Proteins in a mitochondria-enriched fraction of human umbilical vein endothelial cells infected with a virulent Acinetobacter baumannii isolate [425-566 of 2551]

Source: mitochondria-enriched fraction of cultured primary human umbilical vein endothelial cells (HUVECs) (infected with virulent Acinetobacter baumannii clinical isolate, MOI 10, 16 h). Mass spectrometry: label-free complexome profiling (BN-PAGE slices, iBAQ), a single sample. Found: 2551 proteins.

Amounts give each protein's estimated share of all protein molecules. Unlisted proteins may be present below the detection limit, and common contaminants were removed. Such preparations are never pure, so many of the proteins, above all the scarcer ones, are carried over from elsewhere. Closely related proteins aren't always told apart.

Gene	Name	Amount (%)	Known location
AGK	Acylglycerol kinase, mitochondrial	0.032	mitochondrion
PSMA4	Proteasome subunit alpha type-4	0.032	cytoplasm and nucleus
PDHA1	Pyruvate dehydrogenase E1 component subunit alpha, somatic form, mitochondrial	0.032	mitochondrion
ALDH1B1	Aldehyde dehydrogenase X, mitochondrial	0.032	mitochondrion
GLIPR2	Golgi-associated plant pathogenesis-related protein 1	0.032	Golgi
ALDH9A1	4-trimethylaminobutyraldehyde dehydrogenase	0.032	cytoplasm and cytosol
ERP44	Endoplasmic reticulum resident protein 44	0.032	endoplasmic reticulum
KHSRP	Far upstream element-binding protein 2	0.032	nucleus and cytoplasm
GDI2	Rab GDP dissociation inhibitor beta	0.031	cytoplasm and membrane
CAPN2	Calpain-2 catalytic subunit	0.031	cytoplasm and cell membrane
AHNAK	Neuroblast differentiation-associated protein AHNAK	0.031	nucleus
EHD2	EH domain-containing protein 2	0.031	cell membrane and membrane
RPL36	Large ribosomal subunit protein eL36	0.03	cytoplasm and cytosol
OXA1L	Mitochondrial inner membrane protein OXA1L	0.03	mitochondrion
VMA21	Vacuolar ATPase assembly integral membrane protein VMA21	0.03	endoplasmic reticulum and cytoplasmic vesicle
PDLIM1	PDZ and LIM domain protein 1	0.03	cytoplasm and cytoskeleton
EHD4	EH domain-containing protein 4	0.03	early endosome membrane and recycling endosome membrane
KPNB1	Importin subunit beta-1	0.03	cytoplasm and nucleus
SEC61G	Protein transport protein Sec61 subunit gamma	0.03	endoplasmic reticulum
BAX	Apoptosis regulator BAX	0.03	mitochondrion and cytoplasm
NDUFA13	NADH dehydrogenase [ubiquinone] 1 alpha subcomplex subunit 13	0.03	mitochondrion and nucleus
PRDX5	Peroxiredoxin-5, mitochondrial	0.03	mitochondrion and cytoplasm
SQOR	Sulfide:quinone oxidoreductase, mitochondrial	0.03	mitochondrion
B4DLN1	Mitochondrial dicarboxylate carrier	0.029	
CAPZA2	F-actin-capping protein subunit alpha-2	0.029	
SCAMP2	Secretory carrier-associated membrane protein 2	0.029	Golgi and recycling endosome membrane
ATP2A2	Sarcoplasmic/endoplasmic reticulum calcium ATPase 2	0.029	endoplasmic reticulum and sarcoplasmic reticulum membrane
HNRNPAB	Heterogeneous nuclear ribonucleoprotein A/B	0.029	nucleus and cytoplasm
SPCS2	Signal peptidase complex subunit 2	0.029	endoplasmic reticulum
COTL1	Coactosin-like protein	0.029	cytoplasm and cytoskeleton
S100A10	Protein S100-A10	0.028	
CD47	Leukocyte surface antigen CD47	0.028	cell membrane
SLC16A1	Monocarboxylate transporter 1	0.028	cell membrane and basolateral cell membrane
RNH1	Ribonuclease inhibitor	0.028	cytoplasm and nucleus
PSMB6	Proteasome subunit beta type-6	0.028	cytoplasm and nucleus
SNCA	Alpha-synuclein	0.028	cytoplasm and membrane
SYNCRIP	Heterogeneous nuclear ribonucleoprotein Q	0.028	cytoplasm and microsome
VDAC3	Non-selective voltage-gated ion channel VDAC3	0.028	mitochondrion and membrane
ANXA7	Annexin A7	0.028	
PGD	6-phosphogluconate dehydrogenase, decarboxylating	0.028	cytoplasm
TCP1	T-complex protein 1 subunit alpha	0.028	cytoplasm and cytosol
MESD	LRP chaperone MESD	0.028	endoplasmic reticulum
SARNP	SAP domain-containing ribonucleoprotein	0.028	nucleus
ANXA4	Annexin A4	0.028	zymogen granule membrane
DNAJC5	DnaJ homolog subfamily C member 5	0.027	cytoplasm and cytosol
DECR1	2,4-dienoyl-CoA reductase [(3E)-enoyl-CoA-producing], mitochondrial	0.027	mitochondrion
ACTR2	Actin-related protein 2	0.027	cytoplasm and cytoskeleton
ALYREF	THO complex subunit 4	0.027	nucleus and cytoplasm
GARS1	Glycine--tRNA ligase	0.027	cytoplasm and cell projection
NES	Nestin	0.027	
SEC22B	Vesicle-trafficking protein SEC22b	0.027	endoplasmic reticulum and Golgi
MGLL	Monoglyceride lipase	0.027	cytoplasm and cytosol
HARS1	Histidine--tRNA ligase, cytoplasmic	0.027	cytoplasm
NUCB1	Nucleobindin-1	0.027	Golgi and cytoplasm
ITGA2	Integrin alpha-2	0.027	membrane
HNRNPU	Heterogeneous nuclear ribonucleoprotein U	0.027	nucleus and chromosome
UROD	Uroporphyrinogen decarboxylase	0.027	cytoplasm and cytosol
REEP5	Receptor expression-enhancing protein 5	0.027	endoplasmic reticulum and sarcoplasmic reticulum membrane
UGGT1	UDP-glucose:glycoprotein glucosyltransferase 1	0.027	endoplasmic reticulum
ETFDH	Electron transfer flavoprotein-ubiquinone oxidoreductase, mitochondrial	0.027	mitochondrion
TOMM70	Mitochondrial import receptor subunit TOM70	0.026	mitochondrion
PCNA	Proliferating cell nuclear antigen	0.026	nucleus
SNAP23	Synaptosomal-associated protein 23	0.026	cell membrane and synapse
UCHL1	Ubiquitin carboxyl-terminal hydrolase isozyme L1	0.026	cytoplasm and endoplasmic reticulum
NPEPPS	Puromycin-sensitive aminopeptidase	0.026	cytoplasm and cytosol
RPL12	Large ribosomal subunit protein uL11	0.026	cytoplasm
RAB18	Ras-related protein Rab-18	0.026	endoplasmic reticulum and Golgi
RUVBL2	RuvB-like 2	0.025	nucleus and nucleoplasm
PCYOX1	Prenylcysteine oxidase 1	0.025	lysosome
SNRPD2	Small nuclear ribonucleoprotein Sm D2	0.025	cytoplasm and cytosol
APOL2	Apolipoprotein L2	0.025	cytoplasm
TMEM43	Transmembrane protein 43	0.025	endoplasmic reticulum and nucleus
CTSB	Cathepsin B	0.025	lysosome and melanosome
EIF6	Eukaryotic translation initiation factor 6	0.025	cytoplasm and nucleus
RPL7A	Large ribosomal subunit protein eL8	0.025	cytoplasm
IDH3A	Isocitrate dehydrogenase [NAD] subunit alpha, mitochondrial	0.025	mitochondrion
TOMM5	Mitochondrial import receptor subunit TOM5 homolog	0.025	mitochondrion
PROCR	Endothelial protein C receptor	0.025	membrane
GRHPR	Glyoxylate reductase/hydroxypyruvate reductase	0.025	
ACOT9	Acyl-coenzyme A thioesterase 9, mitochondrial	0.025	mitochondrion
UQCRC1	Cytochrome b-c1 complex subunit 1, mitochondrial	0.025	mitochondrion
SRPRB	Signal recognition particle receptor subunit beta	0.025	endoplasmic reticulum
SLC25A12	Electrogenic aspartate/glutamate antiporter SLC25A12, mitochondrial	0.024	mitochondrion
TST	Thiosulfate sulfurtransferase	0.024	mitochondrion
SPTLC1	Serine palmitoyltransferase 1	0.024	endoplasmic reticulum
NDUFA7	NADH dehydrogenase [ubiquinone] 1 alpha subcomplex subunit 7	0.024	mitochondrion
HACD3	Very-long-chain (3R)-3-hydroxyacyl-CoA dehydratase 3	0.024	endoplasmic reticulum
MRPS28	Small ribosomal subunit protein bS1m	0.024	mitochondrion
SAR1A	Small COPII coat GTPase SAR1A	0.024	endoplasmic reticulum and Golgi
DSTN	Destrin	0.024	
ACTN1	Alpha-actinin-1	0.024	cytoplasm and cytoskeleton
P3H1	Prolyl 3-hydroxylase 1	0.024	endoplasmic reticulum and secreted
SBDS	Ribosome maturation protein SBDS	0.024	cytoplasm and nucleus
CCDC124	Coiled-coil domain-containing protein 124	0.024	cytoplasm and cytoskeleton
LETM1	Mitochondrial proton/calcium exchanger protein	0.024	mitochondrion
IARS2	Isoleucine--tRNA ligase, mitochondrial	0.024	mitochondrion
G3BP1	Ras GTPase-activating protein-binding protein 1	0.024	cytoplasm and cytosol
FUBP1	Far upstream element-binding protein 1	0.024	nucleus
SPRYD4	SPRY domain-containing protein 4	0.023	
ERAP1	Endoplasmic reticulum aminopeptidase 1	0.023	endoplasmic reticulum
CSRP1	Cysteine and glycine-rich protein 1	0.023	nucleus
CAVIN2	Caveolae-associated protein 2	0.023	cytoplasm and cytosol
PSMA6	Proteasome subunit alpha type-6	0.023	cytoplasm and nucleus
SORD	Sorbitol dehydrogenase	0.023	mitochondrion and cell projection
COMT	Catechol O-methyltransferase	0.023	cytoplasm and cell membrane
GOLT1B	Vesicle transport protein GOT1B	0.023	Golgi
AKR1B1	Aldo-keto reductase family 1 member B1	0.023	cytoplasm
PSMA7	Proteasome subunit alpha type-7	0.023	cytoplasm and nucleus
ACTR3	Actin-related protein 3	0.023	cytoplasm and cytoskeleton
SLC25A1	Tricarboxylate transport protein, mitochondrial	0.023	mitochondrion
ELAVL1	ELAV-like protein 1	0.023	cytoplasm and nucleus
HSD17B12	Very-long-chain 3-oxoacyl-CoA reductase	0.023	endoplasmic reticulum
TSPAN6	Tetraspanin-6	0.023	membrane
ACADM	Medium-chain specific acyl-CoA dehydrogenase, mitochondrial	0.023	mitochondrion
PTGES2	Prostaglandin E synthase 2	0.022	Golgi and cytoplasm
MIX23	Protein MIX23	0.022	
FKBP3	Peptidyl-prolyl cis-trans isomerase FKBP3	0.022	nucleus
S100A11	Protein S100-A11	0.022	cytoplasm and nucleus
ECI2	Enoyl-CoA delta isomerase 2	0.022	mitochondrion and peroxisome
PSMA1	Proteasome subunit alpha type-1	0.022	cytoplasm and nucleus
HNRNPA0	Heterogeneous nuclear ribonucleoprotein A0	0.022	nucleus
CAV1	Caveolin-1	0.022	Golgi and cell membrane
ATP5PD	ATP synthase peripheral stalk subunit d, mitochondrial	0.022	mitochondrion
PLP2	Proteolipid protein 2	0.022	membrane
CISD1	CDGSH iron-sulfur domain-containing protein 1	0.022	mitochondrion
CCT7	T-complex protein 1 subunit eta	0.022	cytoplasm
HADH	Hydroxyacyl-coenzyme A dehydrogenase, mitochondrial	0.021	mitochondrion
ME2	NAD-dependent malic enzyme, mitochondrial	0.021	mitochondrion
MAT2A	S-adenosylmethionine synthase isoform type-2	0.021	
NAMPT	Nicotinamide phosphoribosyltransferase	0.021	nucleus and cytoplasm
YBX3	Y-box-binding protein 3	0.021	cytoplasm and nucleus
MRPS11	Small ribosomal subunit protein uS11m	0.021	mitochondrion
EIF3L	Eukaryotic translation initiation factor 3 subunit L	0.021	cytoplasm
NPM3	Nucleoplasmin-3	0.021	nucleus and nucleolus
DCTN2	Dynactin subunit 2	0.021	cytoplasm and cytoskeleton
UFM1	Ubiquitin-fold modifier 1	0.021	nucleus and cytoplasm
IQGAP1	Ras GTPase-activating-like protein IQGAP1	0.021	cell membrane and nucleus
ARPC1B	Actin-related protein 2/3 complex subunit 1B	0.021	cytoplasm and cytoskeleton
SND1	Staphylococcal nuclease domain-containing protein 1	0.021	cytoplasm and nucleus
SCAMP3	Secretory carrier-associated membrane protein 3	0.021	membrane
SRP14	Signal recognition particle 14 kDa protein	0.021	cytoplasm
RAB3D	Ras-related protein Rab-3D	0.021	cell membrane